**ADP-ribosylation factor (NCU08340), Neurospora crassa**

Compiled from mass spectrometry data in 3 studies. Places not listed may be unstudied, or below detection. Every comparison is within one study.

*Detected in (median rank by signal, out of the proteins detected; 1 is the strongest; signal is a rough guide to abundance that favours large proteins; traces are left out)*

cultured cells; no. 480 of 3200 (2 studies, 470 to 490)
mycelium; no. 730 of 3600 (1 study)
conidia; no. 1000 of 3600 (1 study)